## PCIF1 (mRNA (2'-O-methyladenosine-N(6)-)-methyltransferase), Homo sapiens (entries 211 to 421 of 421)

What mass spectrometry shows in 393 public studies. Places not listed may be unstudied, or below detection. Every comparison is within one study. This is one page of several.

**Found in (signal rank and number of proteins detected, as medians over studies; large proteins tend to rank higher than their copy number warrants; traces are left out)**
  A2780 cells	#4400 of 7300 (1 study)
  HCT116 cells	#4800 of 8700 (5 studies, 3700 to 5500)
  MCF10A cells	#3900 of 5600 (1 study)
  kidney tubular epithelial cells	#5000 of 9200 (1 study)
  iPSC-derived dopaminergic neurons	#4900 of 8800 (1 study)
  UT-7 cells	#4000 of 5900 (1 study)
  DKFZ-BT40 cells	#3900 of 5600 (1 study)
  SK-N-BE(2) cells (Homo sapiens with Human alphaherpesvirus 3)	#3900 of 5600 (1 study)
  TIG-3 cells	#4300 of 6700 (1 study)
  LPS141 cells	#4300 of 6600 (1 study)
  A431 cells	#4700 of 8000 (2 studies, 4400 to 5000)
  DLD-1 cells	#5100 of 9300 (2 studies, 4000 to 6200)
  SIG-M5 cells	#4000 of 5800 (1 study)
  synovial membrane	#4400 of 7000 (1 study)
  jejunal enterocytes	#4200 of 6200 (1 study)
  CD8+ CAR-T cells	#4200 of 6400 (1 study)
  colorectal tumor	#5300 of 10000 (1 study)
  liver metastasis	#4500 of 7000 (1 study)
  cultured breast cell line	#4400 of 6900 (1 study)
  Kasumi-1 cells	#4100 of 5900 (1 study)
  OCI-AML2 cells	#4200 of 6100 (1 study)
  HEK293 cells	#4600 of 7500 (12 studies, middle half 3600 to 5400)
  U1 cells (Homo sapiens with Human immunodeficiency virus 1)	#4300 of 6400 (1 study)
  glioma stem cells	#5000 of 8500 (2 studies, 4900 to 5000)
  HFFF-TERT fibroblasts (Homo sapiens with Human betaherpesvirus 5)	#4700 of 7800 (1 study)
  MEL202 R625G-DEG cells	#4800 of 7900 (1 study)
  SK-MEL-147 cells	#4800 of 8000 (1 study)
  MD55A3 cells	#4800 of 7700 (1 study)
  neural stem cells	#5000 of 8400 (2 studies, 4100 to 5900)
  OVCAR-8 cells	#4400 of 6600 (1 study)
  PANC-1 cells	#5000 of 8200 (2 studies, 4600 to 5300)
  U-87 MG cells	#4900 of 7900 (2 studies, 3800 to 5900)
  GSC456 glioblastoma stem cells	#4600 of 7000 (1 study)
  MAST109 cells	#5100 of 8700 (1 study)
  intestinal organoid monolayers (Homo sapiens with microbial community)	#4400 of 6300 (1 study)
  HaCaT cells	#5200 of 9000 (2 studies, 4700 to 5700)
  HUVEC	#5100 of 8500 (1 study)
  THP-1 macrophages	#4400 of 6300 (2 studies, 3800 to 4900)
  EBC-1 cells	#4600 of 7100 (1 study)
  KM12C cells	#4600 of 6800 (1 study)
  mesenchymal stem cells	#4800 of 7500 (1 study)
  iPSC-derived astrocytes (Homo sapiens with JC polyomavirus)	#4800 of 7600 (1 study)
  KM12 cells	#4600 of 6700 (1 study)
  BE(2)-C cells	#4800 of 7400 (1 study)
  OV81.2 cells	#4800 of 7200 (1 study)
  1BR3-hTERT cells	#4900 of 7400 (1 study)
  KYSE-270 cells	#5100 of 8300 (1 study)
  giant cell tumor of bone cells	#4800 of 7000 (1 study)
  DAOY cells	#4800 of 7000 (1 study)
  SEM cells	#5200 of 8100 (1 study)
  iPSC-derived macrophages	#5500 of 9100 (1 study)
  metastatic pancreatic ductal adenocarcinoma tumor	#4800 of 7000 (1 study)
  OVCAR-3 cells	#5400 of 8700 (2 studies, 5000 to 5800)
  A-498 cells	#5000 of 7400 (1 study)
  brain endothelial cells	#5500 of 8500 (1 study)
  PSN1 cells	#5600 of 8900 (1 study)
  induced pluripotent stem cells	#5300 of 7900 (6 studies, 3500 to 5500)
  HEK293 Flp-In cells	#5500 of 8400 (1 study)
  Mast97 cells	#5700 of 8700 (1 study)
  NCI-H1975 cells	#5500 of 7900 (1 study)
  head and neck squamous cell carcinoma tumor	#5900 of 9200 (1 study)
  endothelial colony forming cells	#5700 of 8300 (1 study)
  glioblastoma cells	#5800 of 8700 (2 studies, 5000 to 6600)
  aortic endothelial cells	#5800 of 8600 (1 study)
  lung endothelial cells	#5900 of 8500 (1 study)

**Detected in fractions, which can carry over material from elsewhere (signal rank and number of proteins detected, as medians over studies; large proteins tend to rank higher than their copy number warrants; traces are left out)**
  BLaER1 cells, chromatin	#1200 of 4800 (1 study)

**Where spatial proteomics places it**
  nucleus	U2OS cells, NCI-H1568 cells, NCI-H1975 cells, NCI-H2009 cells, NCI-H727 cells, Flp-In 293 cells, SGBS preadipocytes, CFBE41o- cells

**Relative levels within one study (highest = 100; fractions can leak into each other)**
  HCC1569 cells 100, MCF7 cells 70, HCC1937 cells 60, HCC70 cells 59, down to HCC1187 cells 48
  HCC1419 cells 100, MCF7 cells 71, BT-20 cells 70, HCC38 cells 67, down to CAL-51 cells 44
  PL-21 cells 100, ML-2 cells 80, ME-1 cells 65, RS4;11 cells 64, down to Mono-Mac-6 cells 22
  A375 cells 100, RPMI-7951 cells 96, SK-MEL-1 cells 78, SK-MEL-3 cells 75, down to G-361 cells 46
  COR-L24 cells 100, SU.86.86 cells 89, TT cells 52, KYSE-270 cells 24
  Jurkat cells 100, CAL-33 cells 77, SK-N-AS cells 49, HEK293T cells 41
  HepG2 cells 100, HLF cells 82, Huh7 cells 67, HLE cells 65, down to PLC/PRF/5 cells 37
  Jurkat cells 100, MCF7 cells 98, NCI-H2030 cells 87, BLM cells 79, down to NCI-H1975 cells 40
  HepG2 cells 100, HLF cells 81, Huh7 cells 67, HLE cells 65, down to PH5CM-LTb1 cells 33

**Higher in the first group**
  RTCB knockout vs non-targeting control, both pre-treated with interferon alpha — human A549 lung adenocarcinoma cells pre-treated with interferon alpha — quantified only in RTCB KO (n=4)
  A. baumannii outer membrane vesicles (100 μg/ml, 3 h) vs PBS — human A549 lung epithelial cells — 1.6× (n=5)
  3D culture vs 2D culture — human C3A hepatocellular carcinoma cells — 1.5× (n=3)
  day 43 vs day 0 of differentiation — human cerebral organoids derived from stem cells — 1.3× (n=4)
  day 70 vs day 0 of differentiation — human cerebral organoids derived from stem cells — 1.5× (n=4)
  cortical organoids (IDMA medium) vs undifferentiated iPSCs — 10-week cortical organoids differentiated from human induced pluripotent stem cells vs human induced pluripotent stem cells (UCLiOO017-A-1 line) — 2.4× (n=3)
  Torin vs DMSO — cultured human cells (FamC set) — 1.3× (n=4)
  14 days of differentiation (PBS) vs undifferentiated — human neural stem cells differentiated in culture for 14 days vs human neural stem cells in culture — 1.6× (n=3)
  embryoid body differentiation vs undifferentiated stem cells — embryoid bodies differentiated from human H9 embryonic stem cells vs human H9 embryonic stem cells — 1.3× (n=3)
  embryoid body differentiation vs undifferentiated stem cells — embryoid bodies differentiated from human HS980 embryonic stem cells vs human HS980 embryonic stem cells — 1.3× (n=3)
  hypoxia (1% O2, 1 week) vs normoxia (21% O2) — human HEK293 wild-type cells — 1.5× (n=3)
  chronic heat stress 39 °C for 1 day vs 37 °C, Hsp90β knockout — human HEK293T cells — 1.8× (n=3)
  chronic heat stress 39 °C for 4 days vs 37 °C, Hsp90β knockout — human HEK293T cells — 1.5× (n=3)
  Ngn2-induced neurons (18 days) vs hiPSCs — human hiPSC-derived Ngn2-induced neurons vs human hiPSCs — 3.2× (n=2)
  day 2 vs day 0 of neuronal differentiation — H9 human embryonic stem cells differentiating into induced neurons by NGN2 induction — 1.5× (n=2)
  day 4 vs day 0 of neuronal differentiation — H9 human embryonic stem cells differentiating into induced neurons by NGN2 induction — 1.7× (n=2)
  day 6 vs day 0 of neuronal differentiation — H9 human embryonic stem cells differentiating into induced neurons by NGN2 induction — 2× (n=2)
  day 8 vs day 0 of neuronal differentiation — H9 human embryonic stem cells differentiating into induced neurons by NGN2 induction — 2.6× (n=2); this study has 2 more such comparisons
  day 7 of neuronal induction vs undifferentiated iPSCs — human iPSC-derived cells carrying doxycycline-inducible NGN2, cultured feeder-free — 2.9× (n=3)
  day 14 of neuronal induction vs undifferentiated iPSCs — human iPSC-derived cells carrying doxycycline-inducible NGN2, cultured feeder-free — 2.8× (n=3)
  day 17 of differentiation vs day 0 — human induced pluripotent stem cells differentiated into keratinocytes in culture — 1.7× (n=5)
  day 3 of neuronal differentiation vs undifferentiated iPSCs — human KOLF2.1J iPSCs differentiated into neurons in culture — 1.9× (n=5)
  day 7 of neuronal differentiation vs undifferentiated iPSCs — human KOLF2.1J iPSCs differentiated into neurons in culture — 2.9× (n=5)
  day 10 of neuronal differentiation vs undifferentiated iPSCs — human KOLF2.1J iPSCs differentiated into neurons in culture — 3.9× (n=5)
  day 14 of neuronal differentiation vs undifferentiated iPSCs — human KOLF2.1J iPSCs differentiated into neurons in culture — 3.7× (n=5); this study has 2 more such comparisons
  hepatocellular carcinoma tumor vs adjacent non-tumor tissue — liver tissue from patients with hepatocellular carcinoma — 1.7× (n=124)
  day 15 of differentiation vs day 0, wild type — human LUHMES cells differentiated towards neurons in culture — 3.5× (n=3)
  large cell neuroendocrine carcinoma vs adenocarcinoma — early-stage non-small cell lung cancer tumours — 1.3× (n=10)
  long-term estrogen-deprived (LTED) vs parental, both serum-starved and unstimulated — human MCF7 breast cancer cells — 1.9× (n=3)
  long-term estrogen-deprived (LTED) cells in their own estrogen-free medium vs parental cells in normal medium — human MCF7 breast cancer cells — 2.4× (n=3)
  long-term estrogen deprivation vs parental regular medium — human MCF7 breast cancer cells — 2.5× (n=3)
  day 10 vs day 1 of differentiation, without IGF1 — primary human myotubes differentiated in culture from skeletal muscle myoblasts in serum-free medium — 2.9× (n=4)
  day 10 vs day 1 of differentiation, with IGF1 — primary human myotubes differentiated in culture from skeletal muscle myoblasts in serum-free medium — 2× (n=4)
  500 nM brequinar (7 days) vs DMSO — human PaTu-8902 pancreatic cancer cells — 1.3× (n=3)
  5 uM brequinar (7 days) vs DMSO — human PaTu-8902 pancreatic cancer cells — 2.2× (n=3)
  day 3 vs day 0 of neuronal induction, 2D culture — human ReNcell neural stem cells differentiated into neurons — 1.6× (n=2)
  day 8 vs day 0 of neuronal induction, 2D culture — human ReNcell neural stem cells differentiated into neurons — 1.9× (n=2)
  retinoic acid (7 days) vs vehicle — human SH-SY5Y neuroblastoma cells — quantified only in RA 7 d (n=3)
  differentiated vs undifferentiated, wild type — human SH-SY5Y neuroblastoma cells — 1.5× (n=3)
  Semliki Forest virus infection vs mock — human THP-1 cells — 2× (n=4)

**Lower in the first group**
  22Rv1 prostate cancer cells vs benign RWPE-1 cells, both in MEM — human 22Rv1 prostate cancer cells vs human RWPE-1 benign prostate epithelial cells — 1.5× (n=3)
  CR-1-31-B (10 nM, 36 h) vs DMSO — human A375 melanoma cells — 2.2× (n=4)
  CR-1-31-B (10 nM, 36 h) vs DMSO — BRAF-inhibitor-resistant human A375R melanoma cells selected with PLX4032 — 1.6× (n=4)
  EBV infection (2 days) vs uninfected — primary B cells isolated from human peripheral blood and cultured — 1.7× (n=3)
  EBV infection (4 days) vs uninfected — primary B cells isolated from human peripheral blood and cultured — 3.4× (n=3)
  EBV infection (7 days) vs uninfected — primary B cells isolated from human peripheral blood and cultured — 3.6× (n=3)
  EBV infection (14 days) vs uninfected — primary B cells isolated from human peripheral blood and cultured — 3.4× (n=3)
  EBV infection (28 days) vs uninfected — primary B cells isolated from human peripheral blood and cultured — 3.4× (n=3)
  96 h after BCR stimulation vs before stimulation — primary chronic lymphocytic leukemia B cells from peripheral blood of patients, cultured ex vivo — 2× (n=6)
  STM METTL3 inhibitor vs DMSO — cultured human cells — 1.3× (n=4)
  gefitinib-resistant HCC827/GR vs parental HCC827 — human HCC827 lung adenocarcinoma cells — 1.6× (n=3)
  cysteine-free medium vs complete medium (24 h) — human HEK293T cells — 1.7× (n=4)
  MG132 vs DMSO in complete medium — human HEK293T cells — 2× (n=4)
  MLN4924 vs DMSO in complete medium — human HEK293T cells — 2× (n=4)
  MG132 vs DMSO in cysteine-free medium — human HEK293T cells — 2× (n=4)
  MLN4924 vs DMSO in cysteine-free medium — human HEK293T cells — 2.2× (n=4)
  narciclasine (24 h) vs DMSO — human HMC3 microglial cells — 2× (n=3)
  Torin2 (24 h) vs DMSO — human HMC3 microglial cells — 2× (n=3)
  replicative senescent vs proliferative, both ATP-supplemented — NP-40-insoluble fraction of human IMR90 lung fibroblasts — 1.7× (n=4)
  replicative senescent vs proliferative — total lysate of human IMR90 lung fibroblasts — 1.6× (n=4)
  Inflachromene (5 days) vs untreated — proliferative early-passage human IMR90 lung fibroblasts — 1.7× (n=3)
  DMAG-17 (3 days) vs untreated — proliferative early-passage human IMR90 lung fibroblasts — 1.5× (n=3)
  replicative senescence vs proliferative cells — human IMR90 lung fibroblasts — 1.5× (n=4)
  ATG12 knockout vs wild type — day-12 induced neurons derived from human H9 embryonic stem cells — 1.3× (n=3)
  lesional psoriasis skin vs healthy control skin — laser-microdissected inner epidermis (excluding stratum corneum) of human skin biopsies — 1.6× (n=8)
  day 7 of differentiation vs day 0 iPSCs — human Ff-I01 iPSCs differentiated into hepatocyte-like cells in 2D culture — 1.9× (n=3)
  day 9 of differentiation vs day 0 iPSCs — human Ff-I01 iPSCs differentiated into hepatocyte-like cells in 2D culture — 2× (n=3)
  day 11 of differentiation vs day 0 iPSCs — human Ff-I01 iPSCs differentiated into hepatocyte-like cells in 2D culture — 1.7× (n=3)
  day 13 of differentiation vs day 0 iPSCs — human Ff-I01 iPSCs differentiated into hepatocyte-like cells in 2D culture — 2.1× (n=3); this study has 2 more such comparisons
  palbociclib (7 days) vs DMSO, in serum-containing medium — human MDA-MB-231 breast cancer cells — 2.5× (n=2)
  palbociclib (7 days) vs DMSO, serum-free medium for the last 24 h — human MDA-MB-231 breast cancer cells — 2.3× (n=3)
  PC3 prostate cancer cells vs benign RWPE-1 cells, both in MEM — human PC3 prostate cancer cells vs human RWPE-1 benign prostate epithelial cells — 1.5× (n=3)
  48 h after enzymatic dissociation vs undissociated monolayer — human induced pluripotent stem cell-derived retinal pigment epithelium monolayers — 1.5× (n=3)
  10 µM TCBPS vs DMSO (8 days) — in vitro differentiated human SGBS adipocytes — 1.7× (n=4)
  FT671 vs DMSO, undifferentiated — human SH-SY5Y neuroblastoma cells — 2.8× (n=3)
  differentiation for 10 days vs undifferentiated, wild type — human SH-SY5Y neuroblastoma cells — 1.8× (n=3)
  chronic vs acute stimulation at day 6 — in vitro stimulated primary human T cells — 2.6× (n=3)
  chronic vs acute stimulation at day 8 — in vitro stimulated primary human T cells — 4.3× (n=3)
  H2O2 (20 min) vs untreated — chromatin fraction of human U2OS cells — 1.6× (n=4)
  H2O2 (60 min) vs untreated — chromatin fraction of human U2OS cells — 2.2× (n=4)
  TBXT-inhibiting DARPin D4 vs control DARPin E3_5, both with non-targeting sgRNA — human UM-Chor1 chordoma cells expressing Cas9 — 1.8× (n=3)

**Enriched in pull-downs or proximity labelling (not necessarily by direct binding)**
  BirA*-CAPAM pull-down vs BirA* alone — streptavidin BioID pull-downs from human HEK293 T-REx Flp-In cells — quantified only in CAPAM bait (n=3)
  BirA*-CAPAM pull-down vs NLS-BirA* — streptavidin BioID pull-downs from human HEK293 T-REx Flp-In cells — quantified only in CAPAM bait (n=3)
  EV RNA-tagged pull-down vs control, 1 h co-incubation — RNA-binding protein pull-downs from human Jurkat T cells co-incubated with EVs from RBE cells — quantified only in EV RNA 1 h (n=3)
  EV RNA-tagged pull-down vs control, 3 h co-incubation — RNA-binding protein pull-downs from human Jurkat T cells co-incubated with EVs from RBE cells — quantified only in EV RNA 3 h (n=3)
  EV RNA-tagged pull-down vs control, 5 h co-incubation — RNA-binding protein pull-downs from human Jurkat T cells co-incubated with EVs from RBE cells — quantified only in EV RNA 5 h (n=3)
  TRIM24 pull-down vs IgG — RIME pull-downs from human MCF-7 cells — quantified only in MCF-7 TRIM24 (n=4)

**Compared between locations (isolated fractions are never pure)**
  HepG2 cells vs PH5CH hepatocytes — Homo sapiens — 2× higher (n=3)
  CD44-negative GLAST-negative oligodendrocyte-like cells vs CD44-positive GLAST-positive astrocyte-like cells — sorted cells of the IDH1-mutant astrocytoma-derived line LGG275 after growth factor withdrawal — 1.6× higher (n=3)
  hSYN1::dTomato+ neurons vs SOX2::EGFP+ progenitors at day 40 — Homo sapiens — 1.3× higher (n=3)

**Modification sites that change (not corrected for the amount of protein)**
  S116 phosphorylation (Q9H4Z3): 10% serum (10 min) vs untreated — human cardiac myocytes (HCM) in culture — 8.4× higher (n=4)
  S116 phosphorylation (Q9H4Z3): 10% serum (10 min) vs untreated — human HaCaT cells — 2.1× higher (n=4)
  S116 phosphorylation (Q9H4Z3): overnight delay vs direct processing, both snap-frozen — mononuclear cells from acute myeloid leukemia patient blood, snap-frozen — 5.6× higher (n=2)
  S116 phosphorylation (Q9H4Z3): long-term estrogen-deprived (LTED) cells in their own estrogen-free medium vs parental cells in normal medium — human MCF7 breast cancer cells — 4.3× higher (n=3)
  S116 phosphorylation (Q9H4Z3): DYRK1B-SFB overexpression (doxycycline, 36 h) vs DYRK1B control line — human RPE1 epithelial cells — 2.4× lower (n=2)
  S116 phosphorylation (Q9H4Z3): SCF (8 min) vs untreated — human skin-derived mast cells cultured from skin — 2.4× higher (n=3)
  S116 phosphorylation (Q9H4Z3): SCF (8 min) vs untreated — human skin-derived mast cells cultured from foreskin tissue — 2.4× higher (n=3)
  S140 phosphorylation (Q9H4Z3): cisplatin for 24 h vs untreated, V5 control cells — human OVCAR5 ovarian cancer cells — 2.4× higher (n=4)
  S140 phosphorylation (Q9H4Z3): vvDD-IL2 vaccinia virus infection vs mock — human PANC-1 pancreatic carcinoma cells — 1.5× higher (n=4)
  S144 phosphorylation (Q9H4Z3): HBSS starvation (1 h) vs fed DMEM — human A549 cells — 2.1× higher (n=6)
  S144 phosphorylation (Q9H4Z3): SARS-CoV-2 infection (24 h) vs mock — human A549-ACE2 cells — 1.7× higher (n=3)
  S144 phosphorylation (Q9H4Z3): 10% serum (10 min) vs untreated — human cardiac myocytes (HCM) in culture — 1.6× lower (n=4)
  S144 phosphorylation (Q9H4Z3): Salmonella infection (30 min) vs uninfected — human HCT116 cells — 1.9× higher (n=3)
  S144 phosphorylation (Q9H4Z3): cisplatin for 24 h vs untreated, V5 control cells — human OVCAR5 ovarian cancer cells — 1.7× higher (n=4)
  S144 phosphorylation (Q9H4Z3): vvDD-IL2 vaccinia virus infection vs mock — human PANC-1 pancreatic carcinoma cells — 1.5× higher (n=4)
  S144 phosphorylation (Q9H4Z3): SCF (8 min) vs untreated — human skin-derived mast cells cultured from skin — 4.6× higher (n=3)
  S144 phosphorylation (Q9H4Z3): SCF (30 min) vs untreated — human skin-derived mast cells cultured from skin — 5.7× higher (n=3)
  S144 phosphorylation (Q9H4Z3): SCF (8 min) vs untreated — human skin-derived mast cells cultured from foreskin tissue — 4.6× higher (n=3)
  S144 phosphorylation (Q9H4Z3): SCF (30 min) vs untreated — human skin-derived mast cells cultured from foreskin tissue — 5.7× higher (n=3)
  S144 phosphorylation (Q9H4Z3): hypoxia and glucose deprivation vs normoxia and glucose-replete — human T24 bladder cancer cells — 5.6× lower (n=3)
  S144 phosphorylation (Q9H4Z3): ETC-159 (56 h) vs vehicle — orthotopic xenograft tumours of human HPAF-II pancreatic cancer cells in NSG mice — 3.6× higher (n=5)
  S159 phosphorylation (Q9H4Z3): vvDD-IL2 vaccinia virus infection vs mock — human PANC-1 pancreatic carcinoma cells — 1.4× lower (n=4)
  S19 phosphorylation (Q9H4Z3): 10% serum (10 min) vs untreated — human cardiac myocytes (HCM) in culture — 2× lower (n=4)
  S30 phosphorylation (Q9H4Z3): cisplatin for 24 h vs untreated, V5-CT45 cells — human OVCAR5 ovarian cancer cells — quantified only in CT45 cisplatin 24h (n=4)
  S30 phosphorylation (Q9H4Z3): differentiated adipocytes (solvent) vs preadipocytes — differentiated human SGBS adipocytes at day 12 vs human SGBS preadipocytes — 1.9× higher (n=4)
  S30 phosphorylation (Q9H4Z3): SCF (30 min) vs untreated — human skin-derived mast cells cultured from skin — 2.6× higher (n=3)
  S30 phosphorylation (Q9H4Z3): SCF (30 min) vs untreated — human skin-derived mast cells cultured from foreskin tissue — 2.6× higher (n=3)
  S8 phosphorylation (Q9H4Z3): 10% serum (10 min) vs untreated — human ML-1 cells — 1.7× lower (n=4)
  T150 phosphorylation (Q9H4Z3): SARS-CoV-2 infection (24 h) vs mock — human A549-ACE2 cells — 1.7× higher (n=3)
  T150 phosphorylation (Q9H4Z3): 10% serum (10 min) vs untreated — human BT-474 cells — 1.7× higher (n=4)
  T150 phosphorylation (Q9H4Z3): 10% serum (10 min) vs untreated — human cardiac myocytes (HCM) in culture — 2.5× lower (n=4)
  T150 phosphorylation (Q9H4Z3): 10% serum (10 min) vs untreated — human DLD-1 cells — 1.7× higher (n=4)
  T150 phosphorylation (Q9H4Z3): 10% serum (10 min) vs untreated — human HaCaT cells — 60× higher (n=4)
  T150 phosphorylation (Q9H4Z3): Salmonella infection (30 min) vs uninfected — human HCT116 cells — 2.7× higher (n=3)
  T150 phosphorylation (Q9H4Z3): Salmonella infection for 2 h vs 30 min — human HCT116 cells — 2.2× lower (n=3)
  T150 phosphorylation (Q9H4Z3): 10% serum (10 min) vs untreated — human ML-1 cells — 22× higher (n=4)
  T150 phosphorylation (Q9H4Z3): cisplatin for 24 h vs untreated, V5 control cells — human OVCAR5 ovarian cancer cells — 1.7× higher (n=4)
  T150 phosphorylation (Q9H4Z3): cisplatin for 24 h vs untreated, V5-CT45 cells — human OVCAR5 ovarian cancer cells — 2× higher (n=4)
  T150 phosphorylation (Q9H4Z3): SCF (8 min) vs untreated — human skin-derived mast cells cultured from skin — 8.8× higher (n=3)
  T150 phosphorylation (Q9H4Z3): SCF (30 min) vs untreated — human skin-derived mast cells cultured from skin — 8.4× higher (n=3)
  T150 phosphorylation (Q9H4Z3): SCF (8 min) vs untreated — human skin-derived mast cells cultured from foreskin tissue — 8.8× higher (n=3)
  T150 phosphorylation (Q9H4Z3): SCF (30 min) vs untreated — human skin-derived mast cells cultured from foreskin tissue — 8.4× higher (n=3)
  T150 phosphorylation (Q9H4Z3): MRTX1257 (72 h) vs DMSO — human SW837 colorectal cancer cells — 1.4× higher (n=4)
  T150 phosphorylation (Q9H4Z3): hypoxia and glucose deprivation vs normoxia and glucose-replete — human T24 bladder cancer cells — 5.3× lower (n=3)
  T150 phosphorylation (Q9H4Z3): ETC-159 (56 h) vs vehicle — orthotopic xenograft tumours of human HPAF-II pancreatic cancer cells in NSG mice — 4.6× higher (n=5)